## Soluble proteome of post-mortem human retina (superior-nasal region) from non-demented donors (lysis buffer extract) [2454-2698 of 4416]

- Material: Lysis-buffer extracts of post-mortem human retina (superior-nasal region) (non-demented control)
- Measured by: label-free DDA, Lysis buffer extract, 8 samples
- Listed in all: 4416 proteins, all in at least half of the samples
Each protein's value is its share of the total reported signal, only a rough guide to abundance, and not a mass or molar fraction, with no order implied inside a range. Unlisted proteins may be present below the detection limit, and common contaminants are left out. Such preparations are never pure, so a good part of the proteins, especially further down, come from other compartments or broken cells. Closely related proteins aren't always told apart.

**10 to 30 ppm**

| gene name | name | known location |
| --- | --- | --- |
| ABI2 | Abl interactor 2 | cytoplasm and nucleus |
| ACTN2 | Alpha-actinin-2 | cytoplasm and myofibril |
| AOC2 | Amine oxidase [copper-containing] 2 | cell membrane and cytoplasm |
| APOOL | MICOS complex subunit MIC27 | mitochondrion |
| ARPP19 | cAMP-regulated phosphoprotein 19 | cytoplasm |
| ARSB | Arylsulfatase B | lysosome and cell surface |
| BRI3BP | BRI3-binding protein | mitochondrion |
| C7 | Complement component C7 | secreted and target cell membrane |
| CACYBP | Calcyclin-binding protein | nucleus and cytoplasm |
| CAMSAP3 | Calmodulin-regulated spectrin-associated protein 3 | cytoplasm and cytoskeleton |
| CAPN5 | Calpain-5 |  |
| CAPS | Calcyphosin | cytoplasm |
| CARHSP1 | Calcium-regulated heat-stable protein 1 | cytoplasm and p-body |
| CCDC91 | Coiled-coil domain-containing protein 91 | membrane and Golgi |
| CDKN2AIP | CDKN2A-interacting protein | nucleus and nucleoplasm |
| CHP1 | Calcineurin B homologous protein 1 | nucleus and cytoplasm |
| CLUL1 | Clusterin-like protein 1 | secreted |
| COA6 | Cytochrome c oxidase assembly factor 6 homolog | mitochondrion |
| COL4A2 | Collagen alpha-2(IV) chain | secreted and extracellular space |
| COPS3 | COP9 signalosome complex subunit 3 | cytoplasm and nucleus |
| COPS9 | COP9 signalosome complex subunit 9 | nucleus and cytoplasm |
| CORO1C | Coronin-1C | cell membrane and cell projection |
| DCLK2 | Serine/threonine-protein kinase DCLK2 | cytoplasm and cytoskeleton |
| DR1 | Protein Dr1 | nucleus |
| EIF2S3 | Eukaryotic translation initiation factor 2 subunit 3 | cytoplasm and cytosol |
| ENTPD2 | Ectonucleoside triphosphate diphosphohydrolase 2 | cell membrane and endoplasmic reticulum |
| FAM120B | Constitutive coactivator of peroxisome proliferator-activated receptor gamma | nucleus |
| FBXO3 | F-box only protein 3 | nucleus |
| GGH | Gamma-glutamyl hydrolase | secreted and extracellular space |
| GNA13 | Guanine nucleotide-binding protein subunit alpha-13 | cell membrane and melanosome |
| GNG13 | Guanine nucleotide-binding protein G(I)/G(S)/G(O) subunit gamma-13 | cell membrane |
| GPM6B | Neuronal membrane glycoprotein M6-b | cell membrane |
| GRN | Progranulin | secreted and lysosome |
| GUCY2D | Retinal guanylyl cyclase 1 | photoreceptor outer segment membrane and endoplasmic reticulum |
| IFT27 | Intraflagellar transport protein 27 homolog | cell projection and cilium |
| IGLON5 | IgLON family member 5 | secreted |
| ITGA1 | Integrin alpha-1 | membrane |
| KIAA0513 | Uncharacterized protein KIAA0513 | cytoplasm |
| KIF2A | Kinesin-like protein KIF2A | cytoplasm and cytoskeleton |
| LRRFIP1 | Leucine-rich repeat flightless-interacting protein 1 | nucleus and cytoplasm |
| LSM14A | Protein LSM14 homolog A | cytoplasm and p-body |
| LYPLA2 | Acyl-protein thioesterase 2 | cytoplasm |
| MAVS | Mitochondrial antiviral-signaling protein | mitochondrion and peroxisome |
| MCFD2 | Multiple coagulation factor deficiency protein 2 | endoplasmic reticulum and Golgi |
| MGST3 | Glutathione S-transferase 3, mitochondrial | mitochondrion |
| MPP7 | MAGUK p55 subfamily member 7 | membrane and lateral cell membrane |
| MPPED2 | Metallophosphoesterase MPPED2 |  |
| MSRA | Mitochondrial peptide methionine sulfoxide reductase | mitochondrion and cytoplasm |
| NADK2 | NAD kinase 2, mitochondrial | mitochondrion |
| NIPSNAP2 | Protein NipSnap homolog 2 | mitochondrion |
| OLA1 | Obg-like ATPase 1 | cytoplasm and nucleus |
| OPTC | Opticin | secreted and extracellular space |
| OS9 | Protein OS-9 | endoplasmic reticulum |
| OSTF1 | Osteoclast-stimulating factor 1 | cytoplasm |
| PHF24 | PHD finger protein 24 |  |
| PHYHD1 | Phytanoyl-CoA dioxygenase domain-containing protein 1 |  |
| PKLR | Pyruvate kinase PKLR |  |
| PPP1CC | Serine/threonine-protein phosphatase PP1-gamma catalytic subunit | cytoplasm and nucleus |
| PTGFRN | Prostaglandin F2 receptor negative regulator | endoplasmic reticulum and Golgi |
| RABGGTB | Geranylgeranyl transferase type-2 subunit beta |  |
| RBM26 | RNA-binding protein 26 |  |
| RBSN | Rabenosyn-5 | cell membrane and early endosome membrane |
| RPL22 | Large ribosomal subunit protein eL22 | cytoplasm |
| RPL35A | Large ribosomal subunit protein eL33 | cytoplasm |
| RPUSD2 | Pseudouridylate synthase RPUSD2 |  |
| SEC24C | Protein transport protein Sec24C | cytoplasmic vesicle and copii-coated vesicle membrane |
| SEC62 | Translocation protein SEC62 | endoplasmic reticulum |
| SEPTIN3 | Neuronal-specific septin-3 | cytoplasm and cytoskeleton |
| SEZ6L2 | Seizure 6-like protein 2 | cell membrane and endoplasmic reticulum |
| SLC2A13 | Proton myo-inositol cotransporter | cell membrane |
| SLC4A2 | Anion exchange protein 2 | apical cell membrane and basolateral cell membrane |
| SLC8A2 | Sodium/calcium exchanger 2 | cell membrane and basolateral cell membrane |
| SMPD3 | Sphingomyelin phosphodiesterase 3 | Golgi and cell membrane |
| SND1 | Staphylococcal nuclease domain-containing protein 1 | cytoplasm and nucleus |
| SPOCK2 | Testican-2 | secreted and extracellular space |
| SRCIN1 | SRC kinase signaling inhibitor 1 | cytoplasm and cytoskeleton |
| SSU72 | RNA polymerase II subunit A C-terminal domain phosphatase SSU72 | nucleus and cytoplasm |
| STXBP5 | Syntaxin-binding protein 5 | cytoplasm and cell membrane |
| TMEM126A | Transmembrane protein 126A | mitochondrion |
| TMEM30A | Cell cycle control protein 50A | membrane and cell membrane |
| TOP2B | DNA topoisomerase 2-beta | nucleus and nucleolus |
| UBL5 | Ubiquitin-like protein 5 | cytoplasm and nucleus |
| UBXN4 | UBX domain-containing protein 4 | endoplasmic reticulum and nucleus |
| UFD1 | Ubiquitin recognition factor in ER-associated degradation protein 1 | nucleus and cytoplasm |
| UPB1 | Beta-ureidopropionase | cytoplasm |
| WASF3 | Actin-binding protein WASF3 | cytoplasm and cytoskeleton |
| WASL | Actin nucleation-promoting factor WASL | cytoplasm and cytoskeleton |

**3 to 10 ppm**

| gene | description | known location |
| --- | --- | --- |
| AAMP | Angio-associated migratory cell protein | cell membrane and cytoplasm |
| ACOT9 | Acyl-coenzyme A thioesterase 9, mitochondrial | mitochondrion |
| ACSS1 | Acetyl-coenzyme A synthetase 2-like, mitochondrial | mitochondrion |
| AGO1 | Protein argonaute-1 | cytoplasm and p-body |
| AGPAT3 | 1-acyl-sn-glycerol-3-phosphate acyltransferase gamma | endoplasmic reticulum and nucleus |
| AIF1 | Allograft inflammatory factor 1 | cytoplasm and cytoskeleton |
| ALDH1B1 | Aldehyde dehydrogenase X, mitochondrial | mitochondrion |
| ALDOB | Fructose-bisphosphate aldolase B | cytoplasm and cytosol |
| ARFGAP1 | ADP-ribosylation factor GTPase-activating protein 1 | cytoplasm and Golgi |
| ARFIP1 | Arfaptin-1 | Golgi |
| ARVCF | Splicing regulator ARVCF | cell junction and adherens junction |
| ATE1 | Arginyl-tRNA--protein transferase 1 | nucleus and cytoplasm |
| ATP2B3 | Plasma membrane calcium-transporting ATPase 3 | cell membrane and presynaptic cell membrane |
| ATP6V0C | V-type proton ATPase 16 kDa proteolipid subunit c | cytoplasmic vesicle and clathrin-coated vesicle membrane |
| BDH1 | D-beta-hydroxybutyrate dehydrogenase, mitochondrial | mitochondrion |
| BHMT | Betaine--homocysteine S-methyltransferase 1 | cytoplasm and cytosol |
| BTF3L4 | Transcription factor BTF3 homolog 4 |  |
| C1orf52 | UPF0690 protein C1orf52 |  |
| CACNA2D4 | Voltage-dependent calcium channel subunit alpha-2/delta-4 | membrane |
| CADM3 | Cell adhesion molecule 3 | cell membrane and cell junction |
| CAMK2A | Calcium/calmodulin-dependent protein kinase type II subunit alpha | synapse and postsynaptic density |
| CAMK4 | Calcium/calmodulin-dependent protein kinase type IV | cytoplasm and nucleus |
| CC2D1A | Coiled-coil and C2 domain-containing protein 1A | cytoplasm and nucleus |
| CCDC9 | Coiled-coil domain-containing protein 9 |  |
| CD2AP | CD2-associated protein | cytoplasm and cytoskeleton |
| CEP170B | Centrosomal protein of 170 kDa protein B | cytoplasm and cytoskeleton |
| CFAP36 | Cilia- and flagella-associated protein 36 | nucleus and cytoplasm |
| CFDP1 | Craniofacial development protein 1 | chromosome and centromere |
| CFHR2 | Complement factor H-related protein 2 | secreted |
| COA3 | Cytochrome c oxidase assembly factor 3 homolog, mitochondrial | mitochondrion |
| COASY | Bifunctional coenzyme A synthase | cytoplasm and mitochondrion |
| COL22A1 | Collagen alpha-1(XXII) chain | secreted and extracellular space |
| COL4A3 | Collagen alpha-3(IV) chain | secreted and extracellular space |
| COPA | Coatomer subunit alpha | cytoplasm and Golgi |
| COPS7A | COP9 signalosome complex subunit 7a | cytoplasm and nucleus |
| CPM | Carboxypeptidase M | cell membrane |
| CSNK1A1 | Casein kinase I isoform alpha | cytoplasm and cytoskeleton |
| CSNK2A1 | Casein kinase II subunit alpha | nucleus |
| CTNNBIP1 | Beta-catenin-interacting protein 1 | cytoplasm and nucleus |
| CUL3 | Cullin-3 | nucleus and Golgi |
| CYB5B | Cytochrome b5 type B | mitochondrion |
| DGKE | Diacylglycerol kinase epsilon | membrane and cytoplasm |
| DHCR7 | 7-dehydrocholesterol reductase | endoplasmic reticulum |
| DIP2B | Disco-interacting protein 2 homolog B | cell projection and dendrite |
| EIF1 | Eukaryotic translation initiation factor 1 | cytoplasm |
| EIF4G3 | Eukaryotic translation initiation factor 4 gamma 3 |  |
| EMD | Emerin | nucleus |
| ERAP2 | Endoplasmic reticulum aminopeptidase 2 | endoplasmic reticulum |
| F3 | Tissue factor | membrane and secreted |
| FAAH | Fatty-acid amide hydrolase 1 | endomembrane system and cytoplasm |
| FAF2 | FAS-associated factor 2 | cytoplasm and lipid droplet |
| FKBP15 | FK506-binding protein 15 | cytoplasm and cell projection |
| FNBP1 | Formin-binding protein 1 | cytoplasm and cytoskeleton |
| FOLR1 | Folate receptor alpha | cell membrane and apical cell membrane |
| FXR1 | RNA-binding protein FXR1 | cytoplasm and cytoplasmic ribonucleoprotein granule |
| GABBR2 | Gamma-aminobutyric acid type B receptor subunit 2 | cell membrane and postsynaptic cell membrane |
| GAD1 | Glutamate decarboxylase 1 |  |
| GCHFR | GTP cyclohydrolase 1 feedback regulatory protein | nucleus and cytoplasm |
| GDPD1 | Lysophospholipase D GDPD1 | cytoplasm and membrane |
| GGACT | Gamma-glutamylaminecyclotransferase |  |
| GGT5 | Glutathione hydrolase 5 proenzyme | membrane |
| GHITM | Growth hormone-inducible transmembrane protein | mitochondrion |
| GNAI3 | Guanine nucleotide-binding protein G(i) subunit alpha-3 | cytoplasm and cell membrane |
| GNAQ | Guanine nucleotide-binding protein G(q) subunit alpha | cell membrane and Golgi |
| GNAT2 | Guanine nucleotide-binding protein G(t) subunit alpha-2 | cell projection and cilium |
| GPKOW | G-patch domain and KOW motifs-containing protein | nucleus |
| HARS1 | Histidine--tRNA ligase, cytoplasmic | cytoplasm |
| HSD17B8 | (3R)-3-hydroxyacyl-CoA dehydrogenase | mitochondrion |
| HTRA2 | Serine protease HTRA2, mitochondrial | mitochondrion and endoplasmic reticulum |
| IGHA2 | Immunoglobulin heavy constant alpha 2 | secreted and cell membrane |
| IRAG2 | Inositol 1,4,5-triphosphate receptor associated 2 | cytoplasm and endoplasmic reticulum |
| IRGQ | Immunity-related GTPase family Q protein | lysosome and cytoplasmic vesicle |
| KIF1A | Kinesin-like protein KIF1A | cytoplasm and cytoskeleton |
| LTBP2 | Latent-transforming growth factor beta-binding protein 2 | secreted and extracellular space |
| LUC7L2 | Putative RNA-binding protein Luc7-like 2 | nucleus and nucleoplasm |
| MAN2B2 | Epididymis-specific alpha-mannosidase | secreted |
| MAST3 | Microtubule-associated serine/threonine-protein kinase 3 | cytoplasm |
| MEF2D | Myocyte-specific enhancer factor 2D | nucleus |
| MRPL15 | Large ribosomal subunit protein uL15m | mitochondrion |
| MRPL22 | Large ribosomal subunit protein uL22m | mitochondrion |
| MRPL45 | Large ribosomal subunit protein mL45 | mitochondrion |
| MT-ATP6 | ATP synthase F(0) complex subunit a | mitochondrion |
| NACAD | NAC-alpha domain-containing protein 1 | cytoplasm and nucleus |
| NCALD | Neurocalcin-delta |  |
| NCKAP1 | Nck-associated protein 1 | cell membrane and cell projection |
| NDUFB11 | NADH dehydrogenase [ubiquinone] 1 beta subcomplex subunit 11, mitochondrial | mitochondrion |
| NDUFB3 | NADH dehydrogenase [ubiquinone] 1 beta subcomplex subunit 3 | mitochondrion |
| NDUFC2 | NADH dehydrogenase [ubiquinone] 1 subunit C2 | mitochondrion |
| NEU1 | Sialidase-1 | lysosome and cell membrane |
| NPLOC4 | Nuclear protein localization protein 4 homolog | cytoplasm and cytosol |
| NUDCD3 | NudC domain-containing protein 3 |  |
| NUDT15 | Nucleotide triphosphate diphosphatase NUDT15 |  |
| NUDT16L1 | Tudor-interacting repair regulator protein | nucleus |
| OLFM2 | Noelin-2 | secreted and synapse |
| OPALIN | Opalin | cell membrane |
| PCDH7 | Protocadherin-7 | cell membrane |
| PGM3 | Phosphoacetylglucosamine mutase |  |
| PLAA | Phospholipase A-2-activating protein | nucleus and cytoplasm |
| PODXL | Podocalyxin | apical cell membrane and cell projection |
| POFUT2 | GDP-fucose protein O-fucosyltransferase 2 | endoplasmic reticulum and Golgi |
| POLR2I | DNA-directed RNA polymerase II subunit RPB9 | nucleus and nucleolus |
| PPP2CB | Serine/threonine-protein phosphatase 2A catalytic subunit beta isoform | cytoplasm and nucleus |
| PPP6R2 | Serine/threonine-protein phosphatase 6 regulatory subunit 2 | cytoplasm |
| PRRC2A | Protein PRRC2A | cytoplasm and nucleus |
| PRX | Periaxin | cell membrane and nucleus |
| PSD3 | PH and SEC7 domain-containing protein 3 | cell membrane and cell projection |
| PXN | Paxillin | cytoplasm and cytoskeleton |
| RAP1A | Ras-related protein Rap-1A | cell membrane and cytoplasm |
| RBM10 | RNA-binding protein 10 | nucleus |
| RHOT1 | Mitochondrial Rho GTPase 1 | mitochondrion |
| RHOT2 | Mitochondrial Rho GTPase 2 | mitochondrion |
| RMDN1 | Regulator of microtubule dynamics protein 1 | cytoplasm and cytoskeleton |
| RNASET2 | Ribonuclease T2 | secreted and lysosome |
| RPL24 | Large ribosomal subunit protein eL24 | cytoplasm |
| RPS27A | Ubiquitin-ribosomal protein eS31 fusion protein | cytoplasm and nucleus |
| RRAGC | Ras-related GTP-binding protein C | cytoplasm and nucleus |
| RTN4RL2 | Reticulon-4 receptor-like 2 | cell membrane and membrane raft |
| S100P | Protein S100-P | nucleus and cytoplasm |
| SAMD11 | Sterile alpha motif domain-containing protein 11 | nucleus |
| SDHD | Succinate dehydrogenase [ubiquinone] cytochrome b small subunit, mitochondrial | mitochondrion |
| SDR39U1 | Epimerase family protein SDR39U1 |  |
| SERPINI1 | Neuroserpin | secreted and cytoplasmic vesicle |
| SF3A2 | Splicing factor 3A subunit 2 | nucleus |
| SHFL | Shiftless antiviral inhibitor of ribosomal frameshifting protein | cytoplasm and nucleus |
| SHISA4 | Protein shisa-4 | membrane |
| SHROOM2 | Protein Shroom2 | apical cell membrane and cell junction |
| SLC30A9 | Proton-coupled zinc antiporter SLC30A9, mitochondrial | mitochondrion and nucleus |
| SLC32A1 | Vesicular inhibitory amino acid transporter | cytoplasmic vesicle membrane and presynapse |
| SLC41A3 | Solute carrier family 41 member 3 | mitochondrion |
| SLC6A1 | Sodium- and chloride-dependent GABA transporter 1 | cell membrane and presynapse |
| SLC7A5 | Large neutral amino acids transporter small subunit 1 | apical cell membrane and cell membrane |
| SLC9A1 | Sodium/hydrogen exchanger 1 | cell membrane and basolateral cell membrane |
| SNRNP40 | U5 small nuclear ribonucleoprotein 40 kDa protein | nucleus |
| SNRPE | Small nuclear ribonucleoprotein E | cytoplasm and cytosol |
| SNRPF | Small nuclear ribonucleoprotein F | cytoplasm and cytosol |
| SNRPG | Small nuclear ribonucleoprotein G | cytoplasm and cytosol |
| SPART | Spartin | cytoplasm and midbody |
| SRM | Spermidine synthase |  |
| STAT1 | Signal transducer and activator of transcription 1-alpha/beta | cytoplasm and nucleus |
| STX2 | Syntaxin-2 | membrane |
| STX6 | Syntaxin-6 | Golgi and recycling endosome membrane |
| TANC2 | Protein TANC2 | cell projection and dendritic spine |
| THEM6 | Protein THEM6 | secreted |
| THUMPD1 | THUMP domain-containing protein 1 |  |
| TIMM8A | Mitochondrial import inner membrane translocase subunit Tim8 A | mitochondrion |
| TM9SF2 | Transmembrane 9 superfamily member 2 | endosome membrane and Golgi |
| TM9SF3 | Transmembrane 9 superfamily member 3 | membrane |
| TMEM205 | Transmembrane protein 205 | membrane |
| TPMT | Thiopurine S-methyltransferase | cytoplasm |
| TPRG1L | Tumor protein p63-regulated gene 1-like protein | cytoplasmic vesicle and secretory vesicle |
| TRA2B | Transformer-2 protein homolog beta | nucleus |
| TRIM2 | Tripartite motif-containing protein 2 | cytoplasm |
| TRIR | Telomerase RNA component interacting RNase |  |
| TRMT6 | tRNA (adenine(58)-N(1))-methyltransferase non-catalytic subunit TRM6 | nucleus |
| TSSC4 | U5 small nuclear ribonucleoprotein TSSC4 | nucleus and cytoplasm |
| UBFD1 | Ubiquitin domain-containing protein UBFD1 |  |
| USE1 | Vesicle transport protein USE1 | endoplasmic reticulum |
| WASF2 | Actin-binding protein WASF2 | cytoplasm and cytoskeleton |